BP2750, Lipoprotein in Bordetella pertussis [Q7VVC7]

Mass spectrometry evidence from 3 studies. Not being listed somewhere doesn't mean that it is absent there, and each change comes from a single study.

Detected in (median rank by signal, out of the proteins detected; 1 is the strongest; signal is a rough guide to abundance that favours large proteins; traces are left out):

- cultured cells  no. 550 of 1500 (3 studies, 510 to 640)

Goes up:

- iron-depleted vs iron-replete medium, wild type, in Bordetella pertussis Tohama I cultured in Steiner-Scholte medium: 1.6-fold (n=4)

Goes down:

- hfq deletion vs wild type, both in iron-depleted medium, in Bordetella pertussis Tohama I cultured in Steiner-Scholte medium: 2.5-fold (n=4)